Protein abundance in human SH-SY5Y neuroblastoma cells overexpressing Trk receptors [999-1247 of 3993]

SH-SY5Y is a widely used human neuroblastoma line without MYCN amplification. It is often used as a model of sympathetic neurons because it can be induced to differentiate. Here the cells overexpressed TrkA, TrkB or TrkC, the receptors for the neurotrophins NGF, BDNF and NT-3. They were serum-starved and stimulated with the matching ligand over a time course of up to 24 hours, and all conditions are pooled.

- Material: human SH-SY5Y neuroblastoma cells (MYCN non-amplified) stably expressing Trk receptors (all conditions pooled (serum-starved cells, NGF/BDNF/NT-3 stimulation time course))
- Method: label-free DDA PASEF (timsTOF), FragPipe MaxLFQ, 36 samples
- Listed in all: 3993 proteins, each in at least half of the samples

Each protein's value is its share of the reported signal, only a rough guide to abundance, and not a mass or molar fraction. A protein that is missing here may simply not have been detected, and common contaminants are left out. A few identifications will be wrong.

gene,protein,share (%),seen in
ALDH2,"Aldehyde dehydrogenase, mitochondrial",0.019,36/36
OCIAD2,OCIA domain-containing protein 2,0.019,36/36
NME4,"Nucleoside diphosphate kinase, mitochondrial",0.019,36/36
FDFT1,Squalene synthase,0.019,36/36
PITPNM1,Membrane-associated phosphatidylinositol transfer protein 1,0.019,24/36
CSNK1D,Casein kinase I isoform delta,0.019,36/36
UMPS,Uridine 5'-monophosphate synthase,0.019,36/36
KPNA6,Importin subunit alpha-7,0.019,36/36
JAGN1,Protein jagunal homolog 1,0.019,36/36
DNAJB1,DnaJ homolog subfamily B member 1,0.019,36/36
COA4,"Cytochrome c oxidase assembly factor 4 homolog, mitochondrial",0.019,36/36
FHL1,Four and a half LIM domains protein 1,0.019,36/36
GTF3C4,General transcription factor 3C polypeptide 4,0.019,36/36
CHMP4B,Charged multivesicular body protein 4b,0.019,36/36
PRPF6,Pre-mRNA-processing factor 6,0.019,36/36
OGT,UDP-N-acetylglucosamine--peptide N-acetylglucosaminyltransferase 110 kDa subunit,0.019,36/36
DBNL,Drebrin-like protein,0.019,36/36
PSMD9,26S proteasome non-ATPase regulatory subunit 9,0.019,36/36
DCTN1,Dynactin subunit 1,0.019,36/36
TOMM22,Mitochondrial import receptor subunit TOM22 homolog,0.019,36/36
IMPA1,Inositol monophosphatase 1,0.019,36/36
ATP5MF,"ATP synthase F(0) complex subunit f, mitochondrial",0.019,36/36
MAP2K1,Dual specificity mitogen-activated protein kinase kinase 1,0.019,34/36
NKTR,NK-tumor recognition protein,0.019,36/36
PHOX2B,Paired mesoderm homeobox protein 2B,0.019,36/36
SPOUT1,28S rRNA (uridine-N(3))-methyltransferase,0.019,36/36
DPP3,Dipeptidyl peptidase 3,0.019,36/36
LUC7L,Putative RNA-binding protein Luc7-like 1,0.019,36/36
CERS2,Ceramide synthase 2,0.019,36/36
NAMPT,Nicotinamide phosphoribosyltransferase,0.019,36/36
PLAA,Phospholipase A-2-activating protein,0.019,36/36
HPRT1,Hypoxanthine-guanine phosphoribosyltransferase,0.019,36/36
RRP15,RRP15-like protein,0.019,36/36
HP1BP3,Heterochromatin protein 1-binding protein 3,0.019,36/36
RAB14,Ras-related protein Rab-14,0.019,36/36
PPIH,Peptidyl-prolyl cis-trans isomerase H,0.019,36/36
EDF1,Endothelial differentiation-related factor 1,0.018,36/36
CYC1,"Cytochrome c1, heme protein, mitochondrial",0.018,36/36
TMA7,Translation machinery-associated protein 7,0.018,36/36
CENPV,Centromere protein V,0.018,36/36
TBCD,Tubulin-specific chaperone D,0.018,36/36
MACROH2A2,Core histone macro-H2A.2,0.018,36/36
RAB8A,Ras-related protein Rab-8A,0.018,36/36
GTPBP4,GTP-binding protein 4,0.018,36/36
CIRBP,Cold-inducible RNA-binding protein,0.018,36/36
YTHDC1,YTH domain-containing protein 1,0.018,36/36
CORO1C,Coronin-1C,0.018,36/36
MRPL37,Large ribosomal subunit protein mL37,0.018,36/36
TOR1AIP1,Torsin-1A-interacting protein 1,0.018,36/36
MRPS7,Small ribosomal subunit protein uS7m,0.018,36/36
RAP1GDS1,Rap1 GTPase-GDP dissociation stimulator 1,0.018,36/36
CLINT1,Clathrin interactor 1,0.018,36/36
MCTS1,Malignant T-cell-amplified sequence 1,0.018,36/36
NTMT1,N-terminal Xaa-Pro-Lys N-methyltransferase 1,0.018,36/36
SERPINB6,Serpin B6,0.018,36/36
UBE2N,Ubiquitin-conjugating enzyme E2 N,0.018,36/36
DYNC1LI2,Cytoplasmic dynein 1 light intermediate chain 2,0.018,36/36
NUCB1,Nucleobindin-1,0.018,36/36
SDHA,"Succinate dehydrogenase [ubiquinone] flavoprotein subunit, mitochondrial",0.018,36/36
NUP93,Nuclear pore complex protein Nup93,0.018,36/36
YARS1,"Tyrosine--tRNA ligase, cytoplasmic",0.018,36/36
MCM3,DNA replication licensing factor MCM3,0.018,36/36
CEBPZ,CCAAT/enhancer-binding protein zeta,0.018,36/36
RPA3,Replication protein A 14 kDa subunit,0.018,36/36
NDUFS3,"NADH dehydrogenase [ubiquinone] iron-sulfur protein 3, mitochondrial",0.018,36/36
RCN2,Reticulocalbin-2,0.018,36/36
NIPSNAP1,Protein NipSnap homolog 1,0.018,36/36
CCDC124,Coiled-coil domain-containing protein 124,0.018,36/36
AKR1A1,Aldo-keto reductase family 1 member A1,0.018,36/36
ANP32B,Acidic leucine-rich nuclear phosphoprotein 32 family member B,0.018,36/36
GNAO1,Guanine nucleotide-binding protein G(o) subunit alpha,0.018,36/36
RPL36A,Large ribosomal subunit protein eL42,0.018,36/36
SUGT1,Protein SGT1 homolog,0.018,36/36
UBTF,Nucleolar transcription factor 1,0.018,36/36
ENO2,Gamma-enolase,0.018,36/36
NSUN2,RNA cytosine C(5)-methyltransferase NSUN2,0.018,36/36
ITGB1,Integrin beta-1,0.018,36/36
ARFIP1,Arfaptin-1,0.018,36/36
GADD45GIP1,Large ribosomal subunit protein mL64,0.018,36/36
PPT1,Palmitoyl-protein thioesterase 1,0.018,36/36
PBRM1,Protein polybromo-1,0.018,36/36
HARS1,"Histidine--tRNA ligase, cytoplasmic",0.018,36/36
THY1,Thy-1 membrane glycoprotein,0.018,36/36
TMCO1,Calcium load-activated calcium channel,0.018,35/36
PNO1,RNA-binding protein PNO1,0.018,36/36
RANBP3,Ran-binding protein 3,0.018,36/36
CSDE1,Cold shock domain-containing protein E1,0.018,36/36
MTAP,S-methyl-5'-thioadenosine phosphorylase,0.018,36/36
NME2P1,Putative nucleoside diphosphate kinase,0.018,35/36
THOC7,THO complex subunit 7,0.018,36/36
LSM1,U6 snRNA-associated Sm-like protein LSm1,0.018,36/36
TRIR,Telomerase RNA component interacting RNase,0.018,36/36
SFXN1,Sideroflexin-1,0.018,36/36
HMGCS1,"Hydroxymethylglutaryl-CoA synthase, cytoplasmic",0.018,36/36
SRP68,Signal recognition particle subunit SRP68,0.018,36/36
CCDC47,PAT complex subunit CCDC47,0.018,36/36
SART3,"Spliceosome associated factor 3, U4/U6 recycling protein",0.018,36/36
TIMM50,Mitochondrial import inner membrane translocase subunit TIM50,0.018,36/36
PRKAR2B,cAMP-dependent protein kinase type II-beta regulatory subunit,0.018,36/36
DDOST,Dolichyl-diphosphooligosaccharide--protein glycosyltransferase 48 kDa subunit,0.018,36/36
PLRG1,Pleiotropic regulator 1,0.018,36/36
ABCE1,ATP-binding cassette sub-family E member 1,0.018,36/36
HSD17B12,Very-long-chain 3-oxoacyl-CoA reductase,0.018,36/36
OGA,Protein O-GlcNAcase,0.017,34/36
RFC3,Replication factor C subunit 3,0.017,36/36
UFC1,Ubiquitin-fold modifier-conjugating enzyme 1,0.017,36/36
COPG1,Coatomer subunit gamma-1,0.017,36/36
CRABP1,Cellular retinoic acid-binding protein 1,0.017,36/36
DDX23,Probable ATP-dependent RNA helicase DDX23,0.017,36/36
PPP2CA,Serine/threonine-protein phosphatase 2A catalytic subunit alpha isoform,0.017,36/36
CDK5,Cyclin-dependent kinase 5,0.017,36/36
GNG4,Guanine nucleotide-binding protein G(I)/G(S)/G(O) subunit gamma-4,0.017,36/36
SRRM1,Serine/arginine repetitive matrix protein 1,0.017,36/36
LAMC1,Laminin subunit gamma-1,0.017,36/36
SPTBN2,"Spectrin beta chain, non-erythrocytic 2",0.017,36/36
AP2B1,AP-2 complex subunit beta,0.017,36/36
TECR,Very-long-chain enoyl-CoA reductase,0.017,36/36
PIN4,Peptidyl-prolyl cis-trans isomerase NIMA-interacting 4,0.017,36/36
CDC5L,Cell division cycle 5-like protein,0.017,36/36
ABI2,Abl interactor 2,0.017,36/36
RFTN1,Raftlin,0.017,36/36
MCM2,DNA replication licensing factor MCM2,0.017,36/36
TIA1,Cytotoxic granule associated RNA binding protein TIA1,0.017,36/36
LMAN2,Vesicular integral-membrane protein VIP36,0.017,36/36
DYNC1LI1,Cytoplasmic dynein 1 light intermediate chain 1,0.017,36/36
DNAJC8,DnaJ homolog subfamily C member 8,0.017,36/36
COPS3,COP9 signalosome complex subunit 3,0.017,36/36
POLR2B,DNA-directed RNA polymerase II subunit RPB2,0.017,36/36
PRPF31,U4/U6 small nuclear ribonucleoprotein Prp31,0.017,36/36
TIPRL,TIP41-like protein,0.017,36/36
NDUFS1,"NADH-ubiquinone oxidoreductase 75 kDa subunit, mitochondrial",0.017,36/36
MTX1,Metaxin-1,0.017,36/36
MOB1B,MOB kinase activator 1B,0.017,36/36
NOP2,28S rRNA (cytosine(4447)-C(5))-methyltransferase,0.017,36/36
YKT6,Synaptobrevin homolog YKT6,0.017,36/36
TCEA1,Transcription elongation factor A protein 1,0.017,36/36
ATP5F1C,"ATP synthase F(1) complex subunit gamma, mitochondrial",0.017,36/36
NELFB,Negative elongation factor B,0.017,36/36
CD59,CD59 glycoprotein,0.017,36/36
PFKL,"ATP-dependent 6-phosphofructokinase, liver type",0.017,36/36
LSM14B,Protein LSM14 homolog B,0.017,35/36
TPM2,Tropomyosin beta chain,0.017,36/36
PPIL4,Peptidyl-prolyl cis-trans isomerase-like 4,0.017,32/36
SKIC8,Superkiller complex protein 8,0.017,36/36
NUDT1,Oxidized purine nucleoside triphosphate hydrolase,0.017,36/36
CUL4B,Cullin-4B,0.017,36/36
VBP1,Prefoldin subunit 3,0.017,36/36
ALDH9A1,4-trimethylaminobutyraldehyde dehydrogenase,0.017,36/36
SMC4,Structural maintenance of chromosomes protein 4,0.017,36/36
GTF2F2,General transcription factor IIF subunit 2,0.017,36/36
AK1,Adenylate kinase isoenzyme 1,0.017,36/36
TSFM,"Elongation factor Ts, mitochondrial",0.017,36/36
THUMPD1,THUMP domain-containing protein 1,0.017,36/36
SYT1,Synaptotagmin-1,0.017,36/36
NAA50,N-alpha-acetyltransferase 50,0.017,36/36
SCARB2,Lysosome membrane protein 2,0.017,36/36
RAE1,mRNA export factor RAE1,0.017,36/36
SUPT5H,Transcription elongation factor SPT5,0.017,36/36
DARS2,"Aspartate--tRNA ligase, mitochondrial",0.017,36/36
ATP1B1,Sodium/potassium-transporting ATPase subunit beta-1,0.017,36/36
MYBBP1A,Myb-binding protein 1A,0.017,36/36
EPM2AIP1,EPM2A-interacting protein 1,0.017,36/36
SLC16A1,Monocarboxylate transporter 1,0.017,36/36
ZNF326,DBIRD complex subunit ZNF326,0.017,36/36
SF3B6,Splicing factor 3B subunit 6,0.017,36/36
CZIB,CXXC motif containing zinc binding protein,0.017,36/36
NOP16,Nucleolar protein 16,0.017,36/36
ATXN7L3B,Ataxin-7-like protein 3B,0.017,30/36
STXBP1,Syntaxin-binding protein 1,0.017,36/36
SLC25A10,Mitochondrial dicarboxylate carrier,0.017,36/36
RANGAP1,Ran GTPase-activating protein 1,0.017,36/36
UGDH,UDP-glucose 6-dehydrogenase,0.017,36/36
WDR12,Ribosome biogenesis protein WDR12,0.017,36/36
DNAJC7,DnaJ homolog subfamily C member 7,0.017,36/36
FLOT2,Flotillin-2,0.017,36/36
VGF,Neurosecretory protein VGF,0.017,36/36
ANXA7,Annexin A7,0.017,36/36
NAPA,Alpha-soluble NSF attachment protein,0.017,36/36
PTP4A2,Protein tyrosine phosphatase type IVA 2,0.017,36/36
CPNE3,Copine-3,0.017,36/36
PGM1,Phosphoglucomutase-1,0.017,36/36
ARHGEF7,Rho guanine nucleotide exchange factor 7,0.017,36/36
NCBP1,Nuclear cap-binding protein subunit 1,0.017,36/36
SUMF2,Inactive C-alpha-formylglycine-generating enzyme 2,0.017,36/36
TM9SF3,Transmembrane 9 superfamily member 3,0.017,36/36
STRA6,Receptor for retinol uptake STRA6,0.017,36/36
CHTOP,Chromatin target of PRMT1 protein,0.017,36/36
SCML2,Sex comb on midleg-like protein 2,0.017,36/36
FAM98B,Protein FAM98B,0.017,36/36
RPL37,Large ribosomal subunit protein eL37,0.017,36/36
CHMP5,Charged multivesicular body protein 5,0.017,36/36
PPP6R3,Serine/threonine-protein phosphatase 6 regulatory subunit 3,0.017,36/36
PDCD4,Programmed cell death protein 4,0.017,36/36
EPN1,Epsin-1,0.017,36/36
VCL,Vinculin,0.017,36/36
LSM2,U6 snRNA-associated Sm-like protein LSm2,0.017,36/36
SCAMP3,Secretory carrier-associated membrane protein 3,0.016,36/36
SRSF4,Serine/arginine-rich splicing factor 4,0.016,36/36
GPX1,Glutathione peroxidase 1,0.016,36/36
ZC3HAV1,Zinc finger CCCH-type antiviral protein 1,0.016,36/36
CIAPIN1,Anamorsin,0.016,36/36
SEC31A,Protein transport protein Sec31A,0.016,36/36
HNRNPLL,Heterogeneous nuclear ribonucleoprotein L-like,0.016,36/36
SNW1,SNW domain-containing protein 1,0.016,36/36
NSF,Vesicle-fusing ATPase,0.016,36/36
C8orf82,UPF0598 protein C8orf82,0.016,36/36
KDM3B,Lysine-specific demethylase 3B,0.016,36/36
PMPCB,Mitochondrial-processing peptidase subunit beta,0.016,36/36
DCXR,L-xylulose reductase,0.016,36/36
LMAN1,Protein ERGIC-53,0.016,36/36
SRPRB,Signal recognition particle receptor subunit beta,0.016,36/36
ZC3H15,Zinc finger CCCH domain-containing protein 15,0.016,36/36
SRP19,Signal recognition particle 19 kDa protein,0.016,36/36
ITPA,Inosine triphosphate pyrophosphatase,0.016,36/36
CTBP2,C-terminal-binding protein 2,0.016,36/36
SRGAP1,SLIT-ROBO Rho GTPase-activating protein 1,0.016,19/36
CUL1,Cullin-1,0.016,36/36
SACM1L,Phosphatidylinositol-3-phosphatase SAC1,0.016,36/36
NDUFB4,NADH dehydrogenase [ubiquinone] 1 beta subcomplex subunit 4,0.016,36/36
RAMAC,RNA guanine-N7 methyltransferase activating subunit,0.016,36/36
EHMT1,Histone-lysine N-methyltransferase EHMT1,0.016,36/36
NUCKS1,Nuclear ubiquitous casein and cyclin-dependent kinase substrate 1,0.016,36/36
ATAD3A,ATPase family AAA domain-containing protein 3A,0.016,36/36
RRP12,RRP12-like protein,0.016,36/36
AIFM1,"Apoptosis-inducing factor 1, mitochondrial",0.016,36/36
NDRG3,Protein NDRG3,0.016,36/36
EXOSC10,Exosome complex component 10,0.016,36/36
RBM10,RNA-binding protein 10,0.016,36/36
TIMM10,Mitochondrial import inner membrane translocase subunit Tim10,0.016,36/36
SNX8,Sorting nexin-8,0.016,18/36
TXNRD1,"Thioredoxin reductase 1, cytoplasmic",0.016,36/36
LIMA1,LIM domain and actin-binding protein 1,0.016,36/36
IGF2BP3,Insulin-like growth factor 2 mRNA-binding protein 3,0.016,36/36
SART1,U4/U6.U5 tri-snRNP-associated protein 1,0.016,36/36
DSTN,Destrin,0.016,36/36
ELOVL5,Very long chain fatty acid elongase 5,0.016,36/36
CRNKL1,Crooked neck-like protein 1,0.016,36/36
STK24,Serine/threonine-protein kinase 24,0.016,36/36
MSH2,DNA mismatch repair protein Msh2,0.016,36/36
ATP5IF1,"ATPase inhibitor, mitochondrial",0.016,36/36
MRPL44,Large ribosomal subunit protein mL44,0.016,36/36
PCBD1,Pterin-4-alpha-carbinolamine dehydratase,0.016,36/36
FKBP7,Peptidyl-prolyl cis-trans isomerase FKBP7,0.016,36/36
P4HA1,Prolyl 4-hydroxylase subunit alpha-1,0.016,36/36
POR,NADPH--cytochrome P450 reductase,0.016,36/36
DAXX,Death domain-associated protein 6,0.016,36/36
ROMO1,Reactive oxygen species modulator 1,0.016,33/36
MCRIP1,Mapk-regulated corepressor-interacting protein 1,0.016,36/36
BUD31,Protein BUD31 homolog,0.016,36/36